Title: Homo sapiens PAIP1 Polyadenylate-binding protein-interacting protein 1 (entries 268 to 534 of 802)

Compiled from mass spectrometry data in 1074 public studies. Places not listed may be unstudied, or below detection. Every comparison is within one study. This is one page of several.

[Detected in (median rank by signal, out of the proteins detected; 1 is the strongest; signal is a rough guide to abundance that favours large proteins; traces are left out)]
- MM6 cells [no. 1900 of 5900 (1 study)]
- cultured cancer cells [no. 2300 of 8300 (1 study)]
- bone marrow mesenchymal progenitor cells [no. 1500 of 3500 (1 study)]
- NCI-H1568 cells [no. 2100 of 7200 (1 study)]
- jejunal enterocytes [no. 2000 of 6200 (1 study)]
- SUP-T1 cells [no. 1300 of 2700 (2 studies, 1300 to 1400)]
- COR-L24 cells [no. 2300 of 8500 (1 study)]
- ACHN cells [no. 1500 of 3400 (1 study)]
- C-33 A cells [no. 940 of 1400 (1 study)]
- HPNE cells [no. 1800 of 4900 (1 study)]
- pancreatic stellate cells [no. 1700 of 4200 (1 study)]
- HEK293T cells (Homo sapiens with Severe acute respiratory syndrome coronavirus 2) [no. 1800 of 5200 (1 study)]
- BeWo b30 cells [no. 1600 of 4000 (1 study)]
- Mono-Mac-6 cells [no. 2000 of 6000 (1 study)]
- SiHa cells (Homo sapiens with Human papillomavirus type 16) [no. 1600 of 3900 (1 study)]
- liver sinusoidal endothelial cells [no. 2100 of 6800 (1 study)]
- SK-N-BE(2) cells (Homo sapiens with Human alphaherpesvirus 3) [no. 1900 of 5600 (1 study)]
- Capan-2 cells [no. 1300 of 2400 (3 studies, 1200 to 2000)]
- colorectal cancer organoids [no. 2000 of 6200 (3 studies, 1900 to 2300)]
- blood platelets [no. 1400 of 3000 (2 studies, 1200 to 1600)]
- Ewing sarcoma xenograft tumors (Homo sapiens with Mus musculus) [no. 1900 of 5600 (1 study)]
- skin fibroblasts [no. 1700 of 4500 (6 studies, 1500 to 3900)]
- kidney organoids [no. 1600 of 3800 (2 studies, 1300 to 1900)]
- aortic endothelial cells [no. 2000 of 6100 (2 studies, 1500 to 2500)]
- iPSC-derived podocytes [no. 1500 of 3400 (1 study)]
- HPB-ALL cells [no. 1500 of 3200 (1 study)]
- myocardium [no. 2000 of 6000 (1 study)]
- medulloblastoma [no. 2300 of 7700 (2 studies, 2200 to 2300)]
- ERα-CALUX cells [no. 1800 of 4700 (1 study)]
- THP-1 cells [no. 1800 of 5000 (16 studies, middle half 1400 to 2500)]
- KM12L4a cells [no. 2000 of 5600 (1 study)]
- SKOV3-IP1 cells [no. 2100 of 6300 (1 study)]
- pancreatic cancer cells [no. 2200 of 7000 (2 studies, 1500 to 2800)]
- LS174T cells [no. 1800 of 4700 (2 studies, 1700 to 1900)]
- BT40 cells [no. 1800 of 4600 (1 study)]
- dermal lymphatic endothelial cells [no. 1800 of 4600 (1 study)]
- N/TERT keratinocytes [no. 1800 of 4700 (1 study)]
- iPSC-derived myoblasts [no. 2000 of 5700 (1 study)]
- CCRF-CEM cells [no. 1600 of 3600 (1 study)]
- HEL92.1.7 cells [no. 2000 of 5800 (1 study)]
- P12-ICHIKAWA cells [no. 1500 of 3300 (1 study)]
- coronary artery endothelial cells [no. 1800 of 4700 (3 studies, 1600 to 1800)]
- NB4 cells [no. 1800 of 4900 (2 studies, 1500 to 2200)]
- pluripotent stem cell-derived neurons [no. 1700 of 4100 (1 study)]
- U-87 MG cells [no. 1900 of 5200 (4 studies, 1700 to 2300)]
- iPSC-derived microglia [no. 2100 of 6500 (3 studies, 1800 to 3300)]
- ES-2 cells [no. 1800 of 4800 (1 study)]
- prostate [no. 1800 of 4700 (2 studies, 1100 to 2500)]
- embryonic stem cells [no. 2300 of 7200 (5 studies, 1600 to 3100)]
- Caco-2 cells [no. 1900 of 5200 (5 studies, 1900 to 3000)]
- JeKo-1 cells [no. 2000 of 5500 (1 study)]
- embryoid bodies [no. 2300 of 7200 (1 study)]
- ABC-1 cells [no. 1500 of 3300 (1 study)]
- femoral artery [no. 1600 of 3600 (1 study)]
- coronary artery smooth muscle cells [no. 1600 of 3600 (2 studies, 1500 to 1800)]
- WM-266-4 cells [no. 1300 of 2500 (1 study)]
- 143B cells [no. 1800 of 4500 (1 study)]
- THP-1 macrophages [no. 1900 of 4900 (7 studies, 1700 to 3000)]
- MIA PaCa-2 cells [no. 1900 of 5200 (11 studies, middle half 1500 to 2300)]
- HFFF-TERT fibroblasts [no. 2200 of 6900 (2 studies, 2200 to 2300)]
- EBC-1 cells [no. 1900 of 5000 (2 studies, 1700 to 2100)]
- HSB-2 cells [no. 1600 of 3300 (1 study)]
- Kasumi-1 cells [no. 1800 of 4500 (3 studies, 1100 to 3100)]
- KGN cells [no. 1700 of 4100 (3 studies, 1300 to 1900)]
- Huh7 cells (Homo sapiens with SARS coronavirus) [no. 2200 of 6500 (1 study)]
- MelJuSo cells [no. 1900 of 5000 (2 studies, 1700 to 2200)]
- naive pluripotent stem cells [no. 1800 of 4300 (1 study)]
- RPE1 cells [no. 1800 of 4600 (3 studies, 1400 to 2000)]
- MO3.13 cells [no. 1500 of 3200 (1 study)]
- microglia [no. 2300 of 7200 (1 study)]
- 92-1 cells [no. 1500 of 2900 (1 study)]
- SD-1 cells [no. 2100 of 5700 (1 study)]
- RKO cells [no. 2100 of 5900 (7 studies, 1100 to 2600)]
- MDA-MB-231 cells [no. 1900 of 4700 (33 studies, middle half 1300 to 2200)]
- midbrain organoids [no. 1800 of 4400 (2 studies, 1100 to 2500)]
- UPMD2 cells [no. 1500 of 3200 (1 study)]
- ALL-SIL cells [no. 1600 of 3300 (1 study)]
- HGEK-16 gingival keratinocytes (Homo sapiens with Aggregatibacter aphrophilus) [no. 1600 of 3300 (1 study)]
- mobilized peripheral blood CD34+ cells [no. 2500 of 8300 (1 study)]
- monocyte-derived mature dendritic cells [no. 1700 of 3900 (1 study)]
- dental pulp stem cells [no. 1800 of 4400 (1 study)]
- hepatocyte spheroids [no. 1700 of 3700 (1 study)]
- articular chondrocytes [no. 2300 of 7200 (1 study)]
- A1847 cells [no. 1800 of 4400 (1 study)]
- colon goblet cells [no. 2300 of 6800 (1 study)]
- fibroblasts [no. 2300 of 6800 (5 studies, 1700 to 2900)]
- liver metastasis [no. 2300 of 7000 (1 study)]
- DKFZ-BT40 cells [no. 2100 of 5600 (1 study)]
- cytotrophoblast progenitor cells [no. 1500 of 2900 (1 study)]
- MM.1S cells [no. 2300 of 6800 (5 studies, 2100 to 3500)]
- LNCaP AI cells [no. 2300 of 6700 (1 study)]
- HEK293T cells [no. 2100 of 5600 (38 studies, middle half 1500 to 2500)]
- hepatic stellate cells [no. 2200 of 6400 (1 study)]
- RT-112 cells [no. 1400 of 2600 (2 studies, 1100 to 1700)]
- UMRC-2 cells [no. 1400 of 2400 (1 study)]
- leukemic stem/progenitor cells [no. 2500 of 7800 (1 study)]
- HGEK-16 gingival keratinocytes (Homo sapiens with Aggregatibacter actinomycetemcomitans) [no. 1600 of 3300 (1 study)]
- TT cells [no. 2500 of 8100 (1 study)]
- imBMEP-A cells [no. 1700 of 3500 (1 study)]
- Caco-2 cells (Homo sapiens with Severe acute respiratory syndrome coronavirus 2) [no. 2000 of 5200 (3 studies, 1800 to 2100)]
- HMy2.C1R cells [no. 2500 of 7700 (1 study)]
- H9 embryonic stem cells [no. 1900 of 4600 (1 study)]
- HPAF-II cells [no. 2000 of 4900 (1 study)]
- A549 cells (Homo sapiens with Influenza A virus) [no. 2400 of 7100 (4 studies, 1200 to 3100)]
- bronchial epithelial cells [no. 1900 of 4600 (2 studies, 1800 to 2000)]
- MOLT-16 cells [no. 1600 of 3400 (1 study)]
- cancer-associated fibroblasts [no. 2300 of 6700 (2 studies, 1400 to 3200)]
- Calu-3 cells [no. 2400 of 7400 (2 studies, 1700 to 3200)]
- SUIT-2 cells [no. 1400 of 2300 (2 studies, 1200 to 1500)]
- iPSC-derived cortical neurons [no. 2100 of 5500 (2 studies, 1300 to 2900)]
- NCI-H23 cells [no. 2100 of 5400 (2 studies, 930 to 3200)]
- SIG-M5 cells [no. 2200 of 5800 (1 study)]
- A549 cells (Homo sapiens with Human adenovirus C serotype 5) [no. 2100 of 5600 (1 study)]
- skeletal muscle myotubes [no. 1700 of 3600 (1 study)]
- HD-MB03 cells [no. 1900 of 4300 (2 studies, 1800 to 1900)]
- neural stem cell spheroids [no. 1500 of 2600 (1 study)]
- tumor pericytes [no. 2100 of 5600 (1 study)]
- AsPC-1 cells [no. 1800 of 4000 (3 studies, 1300 to 2500)]
- breast tumor [no. 1600 of 3200 (5 studies, 1300 to 3100)]
- Huh7 cells (Homo sapiens with MERS coronavirus) [no. 2400 of 6900 (1 study)]
- pancreatic tumor [no. 2600 of 8200 (2 studies, 2300 to 2900)]
- A549 cells (Homo sapiens with Simian adenovirus Y25 with Severe acute respiratory syndrome coronavirus 2) [no. 2300 of 6400 (1 study)]
- differentiated neural progenitor cells [no. 2200 of 5900 (1 study)]
- CFPAC-1 cells [no. 1300 of 2100 (1 study)]
- cortical organoids [no. 2000 of 4900 (4 studies, 1000 to 2200)]
- prostate cancer cells [no. 2600 of 8400 (2 studies, 2600 to 2700)]
- perirhinal cortex [no. 2000 of 4900 (1 study)]
- 293T cells (Homo sapiens with Severe acute respiratory syndrome coronavirus 2) [no. 2500 of 7600 (1 study)]
- exocrine pancreas [no. 2200 of 5800 (2 studies, 1900 to 2500)]
- C-28/I2 cells [no. 1800 of 3800 (1 study)]
- NT2-D1 cells [no. 2000 of 4800 (1 study)]
- H226 cells [no. 1600 of 3100 (1 study)]
- double-positive cells [no. 2200 of 5800 (1 study)]
- PEER cells [no. 1700 of 3400 (1 study)]
- cerebral cortex [no. 2200 of 5500 (4 studies, 1400 to 3200)]
- iPSC-derived macrophages [no. 1800 of 3700 (3 studies, 1000 to 2100)]
- SKM-1 cells [no. 2300 of 6000 (1 study)]
- AGS cells [no. 2100 of 5300 (3 studies, 1300 to 2500)]
- SNU-387 cells [no. 2300 of 6300 (2 studies, 1900 to 2800)]
- temporal cortex [no. 2000 of 4800 (2 studies, 1500 to 2600)]
- valve interstitial cells [no. 2600 of 7600 (1 study)]
- platelets [no. 1700 of 3300 (4 studies, 1400 to 2400)]
- VCaP cells [no. 2300 of 6300 (2 studies, 2100 to 2600)]
- A549 cells (Homo sapiens with Severe acute respiratory syndrome coronavirus 2) [no. 1900 of 4100 (4 studies, 1400 to 3200)]
- dermal fibroblasts [no. 2200 of 5300 (8 studies, middle half 2000 to 2600)]
- left ventricle [no. 2100 of 5000 (5 studies, 1700 to 3400)]
- H1944 cells [no. 1500 of 2700 (1 study)]
- umbilical vein endothelial cells [no. 2300 of 5900 (3 studies, 1900 to 2900)]
- neuroblastoma cells [no. 1800 of 3800 (1 study)]
- HFFF-TERT fibroblasts (Homo sapiens with Vaccinia virus) [no. 2500 of 6900 (2 studies, 2300 to 2600)]
- brainstem organoids [no. 1600 of 3000 (1 study)]
- brain organoids (Homo sapiens with Oropouche virus) [no. 2100 of 5200 (1 study)]
- RPTEC/TERT1 cells [no. 1700 of 3300 (2 studies, 1300 to 2200)]
- mature monocyte-derived dendritic cells (Homo sapiens with human herpesvirus 1) [no. 1800 of 3800 (1 study)]
- UM-UC-3 cells [no. 1900 of 4100 (2 studies, 1800 to 2100)]
- premotor cortex [no. 1800 of 3700 (1 study)]
- skin [no. 2000 of 4700 (5 studies, 1900 to 3200)]
- skeletal muscle fibers [no. 1400 of 2200 (2 studies)]
- white matter [no. 2500 of 6900 (1 study)]
- occipital artery [no. 1900 of 4200 (1 study)]
- melanoma [no. 2600 of 7300 (3 studies, 840 to 3800)]
- LM2 cells [no. 2600 of 7400 (1 study)]
- stem cell-derived cerebral organoids [no. 2200 of 5600 (1 study)]
- intestinal organoid monolayers (Homo sapiens with microbial community) [no. 2400 of 6300 (1 study)]
- dentate gyrus [no. 2100 of 4900 (1 study)]
- neurons [no. 2300 of 5800 (1 study)]
- GSC456 glioblastoma stem cells [no. 2500 of 7000 (1 study)]
- HGEK-16 gingival keratinocytes (Homo sapiens with Aggregatibacter aphrophilus with Aggregatibacter actinomycetemcomitans) [no. 1700 of 3300 (1 study)]
- DKFZ-BT66 cells [no. 2300 of 5700 (1 study)]
- teratoma [no. 1800 of 3400 (1 study)]
- U1 cells (Homo sapiens with Human immunodeficiency virus 1) [no. 2400 of 6400 (1 study)]
- ARPE-19 cells [no. 2500 of 6600 (2 studies, 1500 to 3400)]
- cultured breast cell line [no. 2500 of 6900 (1 study)]
- 2102Ep cells [no. 1700 of 3200 (1 study)]
- bone marrow plasma cells [no. 2100 of 4900 (2 studies, 2000 to 2300)]
- OVCAR-8 cells [no. 2400 of 6000 (3 studies, 1400 to 4500)]
- lung microvascular endothelial cells [no. 2100 of 4600 (1 study)]
- Huh7 cells (Homo sapiens with Severe acute respiratory syndrome coronavirus 2) [no. 2700 of 7600 (1 study)]
- endothelial cells [no. 2000 of 4300 (1 study)]
- HGEK-16 gingival keratinocytes [no. 1700 of 3100 (1 study)]
- foreskin fibroblasts [no. 2200 of 5100 (2 studies, 1400 to 3000)]
- iPS cells [no. 1900 of 3800 (4 studies, 1300 to 2100)]
- cancer cell lines [no. 2500 of 6600 (1 study)]
- MEG-01 cells [no. 2600 of 7300 (2 studies, 2500 to 2800)]
- HFFF2 cells [no. 2500 of 6700 (1 study)]
- ACH-3P cells [no. 1600 of 2600 (1 study)]
- epidermis of skin equivalent [no. 1900 of 3700 (1 study)]
- keratinocytes [no. 2000 of 4000 (3 studies, 1400 to 2100)]
- SQ20B cells [no. 1800 of 3200 (1 study)]
- breast [no. 2400 of 5900 (3 studies, 1300 to 3100)]
- retinal pigment epithelium [no. 2600 of 7100 (1 study)]
- neutrophils [no. 1900 of 3800 (2 studies, 1100 to 2700)]
- NLF cells [no. 1900 of 3600 (1 study)]
- urothelial tumoroids [no. 1900 of 3800 (1 study)]
- entorhinal cortex [no. 2200 of 4800 (1 study)]
- Jurkat cells [no. 2600 of 6700 (12 studies, middle half 2200 to 2900)]
- iPSC-derived neural cells [no. 2900 of 8300 (1 study)]
- gastric cancer cell lines [no. 2700 of 7500 (1 study)]
- PANC-1 and stellate cell co-culture [no. 1500 of 2200 (1 study)]
- myoblasts [no. 1800 of 3400 (1 study)]
- bone marrow stromal stem cells [no. 1900 of 3700 (1 study)]
- MCF7-TR cells [no. 1800 of 3100 (1 study)]
- U937 cells [no. 2400 of 5800 (5 studies, 2100 to 2800)]
- OCI-AML2 cells [no. 2300 of 5200 (2 studies, 2000 to 2600)]
- sperm [no. 2300 of 5000 (5 studies, 790 to 2400)]
- NCH82 cells [no. 1600 of 2600 (1 study)]
- iPSC-derived astrocytes [no. 2700 of 6800 (4 studies, 2200 to 3100)]
- urinary bladder [no. 2200 of 4600 (1 study)]
- heart left ventricle [no. 2700 of 6800 (2 studies, 2500 to 2800)]
- OCI-Ly1 cells [no. 2900 of 7900 (1 study)]
- thoracic aorta [no. 2700 of 6800 (1 study)]
- liver [no. 2200 of 4800 (16 studies, middle half 2100 to 2600)]
- monocyte-derived macrophages [no. 2500 of 5800 (5 studies, 1900 to 3000)]
- OCI-AML5 cells [no. 2500 of 5900 (1 study)]
- peripheral blood mononuclear cells [no. 2600 of 6300 (3 studies, 1800 to 2900)]
- AC16 cells (Homo sapiens with Severe acute respiratory syndrome coronavirus 2) [no. 2200 of 4400 (1 study)]
- 293T cells [no. 2400 of 5400 (2 studies, 2200 to 2600)]
- iPSC-derived retinal pigment epithelium [no. 2800 of 7600 (1 study)]
- AML cells [no. 2500 of 5800 (4 studies, 1100 to 3000)]
- monocyte-derived mature dendritic cells (Homo sapiens with Human alphaherpesvirus 1) [no. 2100 of 3900 (1 study)]
- MEL202 R625G-DEG cells [no. 2900 of 7900 (1 study)]
- cerebellum [no. 2000 of 3700 (2 studies, 1900 to 2200)]
- H1975 cells [no. 1800 of 3000 (1 study)]
- lung tumor [no. 2300 of 4700 (5 studies, 1400 to 3100)]
- HPDE cells [no. 1700 of 2500 (1 study)]
- cultured adipocytes [no. 2600 of 6000 (1 study)]
- mature monocyte-derived dendritic cells (Homo sapiens with human herpesvirus 2) [no. 2100 of 3800 (1 study)]
- intrahepatic cholangiocarcinoma cell lines [no. 1700 of 2700 (1 study)]
- HFFF2 cells (Homo sapiens with Human betaherpesvirus 5) [no. 2800 of 6800 (1 study)]
- ML-2 cells [no. 2600 of 5800 (1 study)]
- HMC3 cells [no. 3000 of 8100 (2 studies, 2200 to 3800)]
- iPSC-derived cardiac cells [no. 2800 of 6800 (1 study)]
- K029A cells [no. 2700 of 6600 (1 study)]
- kidney [no. 2200 of 4200 (4 studies, 2200 to 2300)]
- urothelial tumor cells [no. 2100 of 3700 (1 study)]
- brain [no. 2400 of 4900 (4 studies, 750 to 2800)]
- RD cells (Homo sapiens with Enterovirus A71) [no. 1700 of 2600 (1 study)]
- pancreatic islets [no. 2500 of 5200 (2 studies, 2400 to 2500)]
- liver spheroids [no. 2600 of 5900 (1 study)]
- monocyte-derived mature dendritic cells (Homo sapiens with Human alphaherpesvirus 2) [no. 2100 of 3900 (1 study)]
- temporal artery [no. 2200 of 4200 (1 study)]
- trophectoderm stem cells [no. 1900 of 3000 (1 study)]
- NBL-S cells [no. 2100 of 3900 (1 study)]
- cardiac microtissue [no. 2000 of 3300 (1 study)]
- CHLA-266 cells [no. 1800 of 2700 (1 study)]
- cardiac organoids [no. 2500 of 5200 (2 studies, 1900 to 3100)]
- testis [no. 2600 of 5700 (1 study)]
- mesenchymal stem cells [no. 2400 of 4800 (4 studies, 1600 to 3100)]
- CD8+ CAR-T cells [no. 2800 of 6400 (1 study)]
- craniopharyngioma [no. 2100 of 3600 (1 study)]
- interventricular septum [no. 2600 of 5400 (1 study)]
- pancreatic neuroendocrine neoplasm [no. 2900 of 7000 (1 study)]
- pancreatic tumor epithelium [no. 2000 of 3200 (1 study)]
- hepatic progenitor cells [no. 2000 of 3400 (1 study)]
- melanoma tumor [no. 1800 of 2700 (1 study)]
- adipose-derived stem cells [no. 1900 of 3100 (1 study)]
- parietal cortex [no. 2100 of 3700 (1 study)]
- skeletal muscle [no. 2000 of 3200 (7 studies, 1300 to 3100)]
- synovial membrane [no. 2900 of 7000 (1 study)]
- skin organoid epidermis [no. 3000 of 7100 (1 study)]
- low-grade serous ovarian carcinoma cell lines [no. 2600 of 5500 (1 study)]
- cartilage chondrocytes [no. 2000 of 3100 (1 study)]
- SeAx cells [no. 2100 of 3500 (1 study)]
- internal thoracic artery endothelial cells [no. 1900 of 3000 (1 study)]
- hippocampus [no. 2500 of 4800 (3 studies, 2300 to 2700)]
- HK-2 cells [no. 2400 of 4600 (2 studies, 2300 to 2600)]
- olfactory mucosa [no. 2100 of 3300 (1 study)]